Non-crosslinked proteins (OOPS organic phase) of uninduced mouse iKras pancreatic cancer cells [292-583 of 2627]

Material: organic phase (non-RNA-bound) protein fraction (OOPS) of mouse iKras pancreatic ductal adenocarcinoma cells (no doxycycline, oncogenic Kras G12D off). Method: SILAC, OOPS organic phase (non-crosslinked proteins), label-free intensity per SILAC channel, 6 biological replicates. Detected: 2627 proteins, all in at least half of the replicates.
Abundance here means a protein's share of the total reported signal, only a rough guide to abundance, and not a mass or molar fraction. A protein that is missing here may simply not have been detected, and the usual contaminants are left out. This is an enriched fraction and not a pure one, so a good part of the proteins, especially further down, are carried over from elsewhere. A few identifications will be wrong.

Gene name,Protein,Amount (ppm),Found in,Usual location
Pfdn4,Prefoldin subunit 4,520,6/6,
Cwc15,Spliceosome-associated protein CWC15 homolog,520,5/6,nucleus
Cnn2,Calponin-2,510,6/6,
Got2,"Aspartate aminotransferase, mitochondrial",510,6/6,mitochondrion and cell membrane
Ctnnb1,Catenin beta-1,510,6/6,cytoplasm and nucleus
Dstn,Destrin,500,6/6,
Rps5,Small ribosomal subunit protein uS7,500,6/6,cytoplasm and nucleus
Chmp4b,Charged multivesicular body protein 4b,500,6/6,cytoplasm and cytosol
Ganab,Neutral alpha-glucosidase AB,500,6/6,endoplasmic reticulum and Golgi
Pdap1,28 kDa heat- and acid-stable phosphoprotein,500,6/6,
Mrpl12,Large ribosomal subunit protein bL12m,490,6/6,mitochondrion
Vdac2,Non-selective voltage-gated ion channel VDAC2,490,6/6,mitochondrion and membrane
Actr3,Actin-related protein 3,490,6/6,cytoplasm and cytoskeleton
Rps10,Small ribosomal subunit protein eS10,490,6/6,cytoplasm and nucleus
Ppl,Periplakin,480,6/6,cell junction and desmosome
Mdh1,"Malate dehydrogenase, cytoplasmic",480,6/6,cytoplasm and cytosol
Jpt2,Jupiter microtubule associated homolog 2,480,6/6,cytoplasm and nucleus
Akr1b1,Aldo-keto reductase family 1 member B1,480,6/6,cytoplasm
Ddx17,Probable ATP-dependent RNA helicase DDX17,480,6/6,nucleus and nucleolus
Rps13,Small ribosomal subunit protein uS15,470,6/6,cytoplasm and nucleus
Idh1,Isocitrate dehydrogenase [NADP] cytoplasmic,470,6/6,cytoplasm and cytosol
Arpc1b,Actin-related protein 2/3 complex subunit 1B,470,6/6,cytoplasm and cytoskeleton
Rpn1,Dolichyl-diphosphooligosaccharide--protein glycosyltransferase subunit 1,470,6/6,endoplasmic reticulum
Atp5po,"ATP synthase peripheral stalk subunit OSCP, mitochondrial",470,6/6,mitochondrion
Dbi,Acyl-CoA-binding protein,470,6/6,endoplasmic reticulum and Golgi
Pdia6,Protein disulfide-isomerase A6,470,6/6,endoplasmic reticulum and cell membrane
Slc25a3,Solute carrier family 25 member 3,460,6/6,mitochondrion
Prdx4,Peroxiredoxin-4,460,6/6,cytoplasm and endoplasmic reticulum
Pcnp,PEST proteolytic signal-containing nuclear protein,460,6/6,nucleus
Ubqln1,Ubiquilin-1,460,6/6,nucleus and cytoplasm
Fus,RNA-binding protein FUS,460,6/6,nucleus
Srsf1,Serine/arginine-rich splicing factor 1,450,6/6,cytoplasm and nucleus
Eprs1,Bifunctional glutamate/proline--tRNA ligase,450,6/6,cytoplasm and cytosol
Srsf3,Serine/arginine-rich splicing factor 3,450,6/6,nucleus and cytoplasm
Cat,Catalase,440,6/6,peroxisome
Rpl18,Large ribosomal subunit protein eL18,440,6/6,cytoplasm and cytosol
Rars1,"Arginine--tRNA ligase, cytoplasmic",440,6/6,cytoplasm and cytosol
Rrbp1,Ribosome-binding protein 1,440,6/6,endoplasmic reticulum
Flnc,Filamin-C,440,6/6,cytoplasm and membrane
Rps18,Small ribosomal subunit protein uS13,440,6/6,cytoplasm
Rpl8,Large ribosomal subunit protein uL2,440,6/6,cytoplasm
Cdc42,Cell division control protein 42 homolog,440,6/6,cell membrane and midbody
Canx,Calnexin,440,6/6,endoplasmic reticulum and mitochondrion
Snu13,NHP2-like protein 1,440,6/6,nucleus and nucleolus
Caprin1,Caprin-1,430,6/6,cytoplasm and cytoplasmic ribonucleoprotein granule
Tmpo,"Lamina-associated polypeptide 2, isoforms alpha/zeta",430,6/6,nucleus and chromosome
Gstp1,Glutathione S-transferase P 1,430,6/6,cytoplasm and mitochondrion
Glud1,"Glutamate dehydrogenase 1, mitochondrial",430,6/6,mitochondrion and endoplasmic reticulum
Snw1,SNW domain-containing protein 1,430,6/6,nucleus
E9Q8W8,,430,6/6,
Pcbp1,Poly(rC)-binding protein 1,430,6/6,nucleus and cytoplasm
Gsto1,Glutathione S-transferase omega-1,430,6/6,cytoplasm and cytosol
Rpl9,Large ribosomal subunit protein uL6,430,6/6,cytoplasm
Ckb,Creatine kinase B-type,430,6/6,cytoplasm and cytosol
Tjp2,Tight junction protein 2,430,6/6,cell junction and adherens junction
Rpl15,Large ribosomal subunit protein eL15,420,6/6,cytoplasm
Paics,Bifunctional phosphoribosylaminoimidazole carboxylase/phosphoribosylaminoimidazole succinocarboxamide synthetase,420,6/6,
Ppp1r18,Phostensin,420,6/6,cytoplasm and cytoskeleton
Tcp1,T-complex protein 1 subunit alpha,420,6/6,cytoplasm and cytosol
Pa2g4,Proliferation-associated protein 2G4,420,6/6,cytoplasm and nucleus
Cavin2,Caveolae-associated protein 2,420,6/6,cytoplasm and cytosol
Actr2,Actin-related protein 2,420,6/6,cytoplasm and cytoskeleton
Psmc2,26S proteasome regulatory subunit 7,410,6/6,cytoplasm
Samhd1,Deoxynucleoside triphosphate triphosphohydrolase SAMHD1,410,6/6,nucleus and chromosome
Shmt2,"Serine hydroxymethyltransferase, mitochondrial",410,6/6,mitochondrion and cytoplasm
Uap1l1,UDP-N-acetylhexosamine pyrophosphorylase-like protein 1,410,6/6,
Anxa6,Annexin A6,410,6/6,cytoplasm and melanosome
Phb2,Prohibitin-2,410,6/6,mitochondrion and cytoplasm
Cstf2,Cleavage stimulation factor subunit 2,410,6/6,nucleus
Tpr,Nucleoprotein TPR,400,6/6,
Lin7c,Protein lin-7 homolog C,400,6/6,cell membrane and basolateral cell membrane
Cnpy2,Protein canopy homolog 2,400,6/6,endoplasmic reticulum
Rplp0,Large ribosomal subunit protein uL10,400,5/6,
Nop56,Nucleolar protein 56,400,6/6,nucleus and nucleolus
Rpl19,Large ribosomal subunit protein eL19,400,6/6,cytoplasm
Mvp,Major vault protein,400,6/6,cytoplasm and nucleus
D3YXG3,,400,6/6,
Akr1a1,Aldo-keto reductase family 1 member A1,400,6/6,cytoplasm and cytosol
Dync1i2,Cytoplasmic dynein 1 intermediate chain 2,390,6/6,cytoplasm and cytoskeleton
Capn2,Calpain-2 catalytic subunit,390,6/6,cytoplasm and cell membrane
Btf3l4,Transcription factor BTF3 homolog 4,390,4/6,
Acly,ATP-citrate synthase,390,6/6,cytoplasm and cytosol
Ddx21,Nucleolar RNA helicase 2,380,6/6,nucleus and nucleolus
Ak2,"Adenylate kinase 2, mitochondrial",380,6/6,mitochondrion
Ppp1r14b,Protein phosphatase 1 regulatory subunit 14B,380,6/6,cytoplasm
Epb41l2,Band 4.1-like protein 2,380,6/6,cytoplasm and cytoskeleton
Adss2,Adenylosuccinate synthetase isozyme 2,380,6/6,cytoplasm and mitochondrion
Fkbp1a,Peptidyl-prolyl cis-trans isomerase FKBP1A,380,6/6,cytoplasm and cytosol
Pcna,Proliferating cell nuclear antigen,380,6/6,nucleus
Ppp2r1a,Serine/threonine-protein phosphatase 2A 65 kDa regulatory subunit A alpha isoform,380,6/6,cytoplasm and nucleus
Capzb,F-actin-capping protein subunit beta,380,6/6,cytoplasm and cytoskeleton
Dctn2,Dynactin subunit 2,380,6/6,cytoplasm and cytoskeleton
Uqcrh,"Cytochrome b-c1 complex subunit 6, mitochondrial",380,6/6,mitochondrion
Aprt,Adenine phosphoribosyltransferase,370,6/6,cytoplasm
Rpl10/Rpl10l,Large ribosomal subunit protein uL16,370,6/6,cytoplasm
Txndc17,Thioredoxin domain-containing protein 17,370,6/6,cytoplasm
Atp6v1g1,V-type proton ATPase subunit G 1,370,6/6,apical cell membrane
Acadl,"Long-chain specific acyl-CoA dehydrogenase, mitochondrial",370,6/6,mitochondrion
Myo18a,Unconventional myosin-XVIIIa,370,6/6,Golgi and cytoplasm
Psmd4,26S proteasome non-ATPase regulatory subunit 4,370,6/6,
Rtcb,RNA-splicing ligase RtcB homolog,370,6/6,nucleus and cytoplasm
Hdlbp,Vigilin,370,6/6,cytoplasm and nucleus
Mtap,S-methyl-5'-thioadenosine phosphorylase,360,6/6,cytoplasm and nucleus
Nes,Nestin,360,6/6,
Tubb2b/Tubb2a,Tubulin beta-2B chain,360,6/6,cytoplasm and cytoskeleton
Slirp,"SRA stem-loop-interacting RNA-binding protein, mitochondrial",360,6/6,mitochondrion and nucleus
Sars1,"Serine--tRNA ligase, cytoplasmic",350,6/6,cytoplasm and nucleus
Bola2,BolA-like protein 2,350,6/6,cytoplasm and nucleus
Sec61b,Protein transport protein Sec61 subunit beta,350,4/6,endoplasmic reticulum
Ide,Insulin-degrading enzyme,350,6/6,cytoplasm and cytosol
Psmc3,26S proteasome regulatory subunit 6A,350,6/6,cytoplasm and nucleus
Chmp5,Charged multivesicular body protein 5,350,6/6,cytoplasm and cytosol
Cavin1,Caveolae-associated protein 1,340,6/6,membrane and caveola
Dhx9,ATP-dependent RNA helicase A,340,6/6,nucleus and nucleoplasm
Rps2,Small ribosomal subunit protein uS5,340,6/6,cytoplasm and nucleus
Mpp1,55 kDa erythrocyte membrane protein,340,6/6,cell membrane and cell projection
Uqcrc1,"Cytochrome b-c1 complex subunit 1, mitochondrial",340,6/6,mitochondrion
Pycr2,Pyrroline-5-carboxylate reductase 2,330,6/6,cytoplasm and mitochondrion
Ckap4,Cytoskeleton-associated protein 4,330,6/6,endoplasmic reticulum and cell membrane
Afdn,Afadin,330,6/6,cell junction and adherens junction
Ube2n,Ubiquitin-conjugating enzyme E2 N,330,6/6,nucleus and cytoplasm
Psmd2,26S proteasome non-ATPase regulatory subunit 2,330,6/6,
Vps35,Vacuolar protein sorting-associated protein 35,330,6/6,cytoplasm and membrane
Esd,S-formylglutathione hydrolase,330,6/6,cytoplasm and cytoplasmic vesicle
Trmt112,Multifunctional methyltransferase subunit TRM112-like protein,330,6/6,nucleus and nucleoplasm
Myo1c,Unconventional myosin-Ic,330,6/6,cytoplasm and nucleus
Nucb1,Nucleobindin-1,330,6/6,Golgi and cytoplasm
Rpl28,Large ribosomal subunit protein eL28,330,6/6,cytoplasm
Dbnl,Drebrin-like protein,330,6/6,cytoplasm and cytoskeleton
Mapre1,Microtubule-associated protein RP/EB family member 1,330,6/6,cytoplasm and cytoskeleton
Ddost,Dolichyl-diphosphooligosaccharide--protein glycosyltransferase 48 kDa subunit,330,6/6,endoplasmic reticulum
Eny2,Transcription and mRNA export factor ENY2,330,6/6,nucleus and nucleoplasm
Ehd1,EH domain-containing protein 1,330,6/6,recycling endosome membrane and early endosome membrane
Cacybp,Calcyclin-binding protein,320,6/6,nucleus and cytoplasm
Tes,Testin,320,6/6,cytoplasm and cell junction
Wdr1,WD repeat-containing protein 1,320,6/6,cytoplasm and cytoskeleton
Cs,"Citrate synthase, mitochondrial",320,6/6,mitochondrion
Rpl35,Large ribosomal subunit protein uL29,320,6/6,cytoplasm
Etfb,Electron transfer flavoprotein subunit beta,320,6/6,mitochondrion
Pgd,"6-phosphogluconate dehydrogenase, decarboxylating",320,5/6,cytoplasm
Hnrnpd,Heterogeneous nuclear ribonucleoprotein D0,320,6/6,nucleus and cytoplasm
Hypk,Huntingtin-interacting protein K,320,4/6,nucleus and cytoplasm
Mapk3,Mitogen-activated protein kinase 3,320,6/6,cytoplasm and nucleus
Rpl39,Large ribosomal subunit protein eL39,310,6/6,cytoplasm
Rps26,Small ribosomal subunit protein eS26,310,6/6,cytoplasm and cytosol
Apex1,DNA repair nuclease/redox regulator APEX1,310,6/6,nucleus and nucleolus
Ddx39b,Spliceosome RNA helicase Ddx39b,310,6/6,nucleus and cytoplasm
Ppp1r12a,Protein phosphatase 1 regulatory subunit 12A,310,6/6,cytoplasm and cytoskeleton
Cand1,Cullin-associated NEDD8-dissociated protein 1,310,6/6,cytoplasm and nucleus
Rpl32,Large ribosomal subunit protein eL32,310,6/6,cytoplasm
Psat1,Phosphoserine aminotransferase,310,6/6,
Arpc4,Actin-related protein 2/3 complex subunit 4,310,6/6,cytoplasm and cytoskeleton
Tardbp,TAR DNA-binding protein 43,310,6/6,nucleus and cytoplasm
Crip2,Cysteine-rich protein 2,310,6/6,
Cmpk1,UMP-CMP kinase,300,6/6,nucleus and cytoplasm
Pak2,Serine/threonine-protein kinase PAK 2,300,6/6,cytoplasm and nucleus
S100a10,Protein S100-A10,300,6/6,
Tuba1a/Tuba3a,Tubulin alpha-1A chain,300,5/6,cytoplasm and cytoskeleton
Rpl27,Large ribosomal subunit protein eL27,300,5/6,cytoplasm and cytosol
Fam107b,Protein FAM107B,300,6/6,
Psma5,Proteasome subunit alpha type-5,300,6/6,cytoplasm and nucleus
Mtdh,Protein LYRIC,300,6/6,endoplasmic reticulum and nucleus
Dpy30,Protein dpy-30 homolog,300,6/6,nucleus and Golgi
Atp6v1e1,V-type proton ATPase subunit E 1,300,6/6,apical cell membrane and cytoplasmic vesicle
Chchd2,Coiled-coil-helix-coiled-coil-helix domain-containing protein 2,300,6/6,nucleus and mitochondrion
Gpi,Glucose-6-phosphate isomerase,300,6/6,cytoplasm and secreted
Gclm,Glutamate--cysteine ligase regulatory subunit,300,6/6,
Sh3pxd2b,SH3 and PX domain-containing protein 2B,300,6/6,cytoplasm and cell projection
Eif2s3x/Eif2s3y,"Eukaryotic translation initiation factor 2 subunit 3, X-linked",290,6/6,cytoplasm and cytosol
Hspa4l,Heat shock 70 kDa protein 4L,290,6/6,cytoplasm and nucleus
Lap3,Cytosol aminopeptidase,290,6/6,cytoplasm
Acat2,"Acetyl-CoA acetyltransferase, cytosolic",290,6/6,cytoplasm and cytosol
Ube2d3,Ubiquitin-conjugating enzyme E2 D3,290,6/6,cell membrane and endosome membrane
Crip1,Cysteine-rich protein 1,290,6/6,
Snrpc,U1 small nuclear ribonucleoprotein C,290,6/6,nucleus
Poldip3,Polymerase delta-interacting protein 3,290,6/6,nucleus and cytoplasm
Ctsl,Procathepsin L,290,6/6,lysosome and apical cell membrane
Hnrnpf,Heterogeneous nuclear ribonucleoprotein F,280,6/6,nucleus and nucleoplasm
Rpl21,Large ribosomal subunit protein eL21,280,6/6,cytoplasm and cytosol
Myg1,MYG1 exonuclease,280,6/6,nucleus and nucleoplasm
Pdcd6ip,Programmed cell death 6-interacting protein,280,6/6,cytoplasm and cytosol
Syncrip,Heterogeneous nuclear ribonucleoprotein Q,280,6/6,nucleus and nucleoplasm
Rcc2,Protein RCC2,280,6/6,nucleus and nucleolus
Rbm14,RNA-binding protein 14,280,6/6,nucleus and nucleolus
Yap1,Transcriptional coactivator YAP1,280,6/6,cytoplasm and nucleus
Pqbp1,Polyglutamine-binding protein 1,280,6/6,nucleus and cytoplasmic granule
Spag7,Sperm-associated antigen 7,280,6/6,nucleus
Etfa,"Electron transfer flavoprotein subunit alpha, mitochondrial",280,6/6,mitochondrion
Ndufa8,NADH dehydrogenase [ubiquinone] 1 alpha subcomplex subunit 8,280,6/6,mitochondrion
Tjp1,Tight junction protein 1,280,6/6,cell membrane and cell junction
Aars1,"Alanine--tRNA ligase, cytoplasmic",280,6/6,cytoplasm and nucleus
Bzw1,eIF5-mimic protein 2,280,6/6,
Hp1bp3,Heterochromatin protein 1-binding protein 3,280,6/6,nucleus and chromosome
Gnb2,Guanine nucleotide-binding protein G(I)/G(S)/G(T) subunit beta-2,280,6/6,cytoplasm and perinuclear region
Cstb,Cystatin-B,270,6/6,cytoplasm
Rpl23,Large ribosomal subunit protein uL14,270,6/6,cytoplasm
Rtn4,Reticulon-4,270,6/6,endoplasmic reticulum and cell membrane
Krt20,"Keratin, type I cytoskeletal 20",270,6/6,
Dut,Deoxyuridine 5'-triphosphate nucleotidohydrolase,270,6/6,nucleus
Dnpep,Aspartyl aminopeptidase,270,5/6,cytoplasm
Dld,"Dihydrolipoyl dehydrogenase, mitochondrial",270,6/6,mitochondrion and nucleus
Pcbp2,Poly(rC)-binding protein 2,270,6/6,nucleus and cytoplasm
Nt5c,"5'(3')-deoxyribonucleotidase, cytosolic type",270,6/6,cytoplasm
Pfdn6,Prefoldin subunit 6,270,6/6,
Tpd52,Tumor protein D52,270,6/6,
Rpl35a,Large ribosomal subunit protein eL33,260,6/6,cytoplasm
Pdhb,"Pyruvate dehydrogenase E1 component subunit beta, mitochondrial",260,6/6,mitochondrion
Rps24,Small ribosomal subunit protein eS24,260,6/6,cytoplasm and nucleus
Fkbp4,Peptidyl-prolyl cis-trans isomerase FKBP4,260,6/6,cytoplasm and cytosol
Ybx1,Y-box-binding protein 1,260,6/6,cytoplasm and nucleus
Anxa8,Annexin A8,260,6/6,
Sh3bgrl3,SH3 domain-binding glutamic acid-rich-like protein 3,260,6/6,cytoplasm and cytosol
Pls3,Plastin-3,260,6/6,cytoplasm
Igfbp7,Insulin-like growth factor-binding protein 7,260,6/6,secreted
Hnrnph1,Heterogeneous nuclear ribonucleoprotein H,260,6/6,nucleus and nucleoplasm
Sh3glb1,Endophilin-B1,260,6/6,cytoplasm and Golgi
Acat1,"Acetyl-CoA acetyltransferase, mitochondrial",260,6/6,mitochondrion
Psma7,Proteasome subunit alpha type-7,260,6/6,cytoplasm and nucleus
Copa,Coatomer subunit alpha,250,6/6,cytoplasm and Golgi
Bag6,Large proline-rich protein BAG6,250,6/6,cytoplasm and cytosol
Ppa1,Inorganic pyrophosphatase,250,6/6,cytoplasm
Grpel1,"GrpE protein homolog 1, mitochondrial",250,6/6,mitochondrion
Hadha,"Trifunctional enzyme subunit alpha, mitochondrial",250,6/6,mitochondrion
Sf3a1,Splicing factor 3A subunit 1,250,6/6,nucleus
Atp5pf,"ATP synthase peripheral stalk subunit F6, mitochondrial",250,6/6,mitochondrion
Tcea1,Transcription elongation factor A protein 1,250,6/6,nucleus
Got1,"Aspartate aminotransferase, cytoplasmic",250,6/6,cytoplasm
Coro1c,Coronin-1C,250,6/6,cell membrane and cell projection
Myo6,Unconventional myosin-VI,250,6/6,Golgi and nucleus
Eif3i,Eukaryotic translation initiation factor 3 subunit I,250,6/6,cytoplasm
Ptges3,Prostaglandin E synthase 3,240,6/6,cytoplasm
Psmd6,26S proteasome non-ATPase regulatory subunit 6,240,6/6,
Hmgb1,High mobility group protein B1,240,6/6,nucleus and cytoplasm
Ogdh,2-oxoglutarate dehydrogenase complex component E1,240,6/6,mitochondrion and nucleus
Grn,Progranulin,240,6/6,secreted and lysosome
U2af1,Splicing factor U2AF 35 kDa subunit,240,6/6,nucleus
Csde1,Cold shock domain-containing protein E1,240,6/6,cytoplasm and stress granule
Pabpn1,Polyadenylate-binding protein 2,240,5/6,cytoplasm and nucleus
Wars1,"Tryptophan--tRNA ligase, cytoplasmic",240,6/6,cytoplasm
Ruvbl1,RuvB-like 1,240,6/6,nucleus and nucleoplasm
Me1,NADP-dependent malic enzyme,230,5/6,cytoplasm
Ppp1ca,Serine/threonine-protein phosphatase PP1-alpha catalytic subunit,230,6/6,cytoplasm and nucleus
Eif2a,Eukaryotic translation initiation factor 2A,230,6/6,
Hcfc1,Host cell factor 1,230,6/6,nucleus and cytoplasm
Sh3gl1,Endophilin-A2,230,6/6,cytoplasm and early endosome membrane
Kgd4,Alpha-ketoglutarate dehydrogenase component 4,230,4/6,mitochondrion
Map2,Microtubule-associated protein 2,230,6/6,cytoplasm and cytoskeleton
Ddah1,"N(G),N(G)-dimethylarginine dimethylaminohydrolase 1",230,4/6,
Luzp1,Leucine zipper protein 1,230,6/6,cytoplasm and cytoskeleton
Txnl1,Thioredoxin-like protein 1,230,6/6,cytoplasm and nucleus
Lars1,"Leucine--tRNA ligase, cytoplasmic",230,6/6,cytoplasm
Psmc6,26S proteasome regulatory subunit 10B,230,6/6,cytoplasm and nucleus
Psip1,PC4 and SFRS1-interacting protein,230,6/6,nucleus
Gsr,"Glutathione reductase, mitochondrial",230,6/6,mitochondrion and cytoplasm
H2ax,Histone H2AX,230,6/6,nucleus and chromosome
Ppp1r2,Protein phosphatase inhibitor 2,230,6/6,
Chchd3,MICOS complex subunit Mic19,230,6/6,mitochondrion and cytoplasm
Prkcsh,Glucosidase 2 subunit beta,220,6/6,endoplasmic reticulum
Park7,Parkinson disease protein 7 homolog,220,6/6,cell membrane and cytoplasm
Vapb,Vesicle-associated membrane protein-associated protein B,220,6/6,endoplasmic reticulum
Ahnak2,,220,6/6,
Psmd1,26S proteasome non-ATPase regulatory subunit 1,220,6/6,
Nsfl1c,NSFL1 cofactor p47,220,6/6,nucleus and Golgi
Fbl,rRNA 2'-O-methyltransferase fibrillarin,220,6/6,nucleus and nucleolus
Rpl36,Large ribosomal subunit protein eL36,220,6/6,cytoplasm and cytosol
Eif4a3,Eukaryotic initiation factor 4A-III,220,6/6,nucleus and cytoplasm
Eno3,Beta-enolase,220,6/6,cytoplasm
Snrpe,Small nuclear ribonucleoprotein E,220,6/6,cytoplasm and cytosol
Ubap2l,Ubiquitin-associated protein 2-like,220,6/6,nucleus and chromosome
Gpd2,"Glycerol-3-phosphate dehydrogenase, mitochondrial",220,6/6,mitochondrion
Lsm3,U6 snRNA-associated Sm-like protein LSm3,220,6/6,nucleus
Tars1,"Threonine--tRNA ligase 1, cytoplasmic",220,6/6,cytoplasm
Fblim1,Filamin-binding LIM protein 1,220,6/6,cell junction and focal adhesion
Rhoa,Transforming protein RhoA,220,6/6,cell membrane and cytoplasm
Snrnp200,U5 small nuclear ribonucleoprotein 200 kDa helicase,220,6/6,nucleus
Atp5mf,"ATP synthase F(0) complex subunit f, mitochondrial",210,6/6,mitochondrion
C1qbp,"Complement component 1 Q subcomponent-binding protein, mitochondrial",210,6/6,mitochondrion and nucleus
Psmd11,26S proteasome non-ATPase regulatory subunit 11,210,6/6,
Map7d1,MAP7 domain-containing protein 1,210,6/6,cytoplasm and cytoskeleton
Nedd4,E3 ubiquitin-protein ligase NEDD4,210,6/6,cytoplasm and nucleus
Calr,Calreticulin,210,6/6,endoplasmic reticulum and cytoplasm
Hnrnpul2,Heterogeneous nuclear ribonucleoprotein U-like protein 2,210,6/6,nucleus
Ampd2,AMP deaminase 2,210,6/6,
Usp5,Ubiquitin carboxyl-terminal hydrolase 5,210,6/6,cytoplasm and stress granule
Ube2i,SUMO-conjugating enzyme UBC9,210,6/6,nucleus and cytoplasm
Idh2,"Isocitrate dehydrogenase [NADP], mitochondrial",210,6/6,mitochondrion
Hk1,Hexokinase-1,210,6/6,mitochondrion and cytoplasm
Vamp8,Vesicle-associated membrane protein 8,210,4/6,lysosome and late endosome membrane
Srrm2,Serine/arginine repetitive matrix protein 2,210,6/6,nucleus
Cad,Multifunctional protein CAD,200,6/6,cytoplasm and nucleus
Acaa2,"3-ketoacyl-CoA thiolase, mitochondrial",200,6/6,mitochondrion
Ensa,Alpha-endosulfine,200,4/6,cytoplasm